Sodium/hydrogen exchanger (SLC9A6) in Gallus gallus

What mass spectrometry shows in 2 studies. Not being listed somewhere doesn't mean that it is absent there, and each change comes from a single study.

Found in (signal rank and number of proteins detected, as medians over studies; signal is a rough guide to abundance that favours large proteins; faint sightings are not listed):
  brain; #2100 of 6300 (1 study)

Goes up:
  day 15 vs day 1 of chondrogenic culture, in chondrogenic micromass cultures from chicken embryonic limb bud chondroprogenitor cells: 2.9× (n=3)
  day 6 vs day 1 of chondrogenic culture, in chondrogenic micromass cultures from chicken embryonic limb bud chondroprogenitor cells: 1.9× (n=3)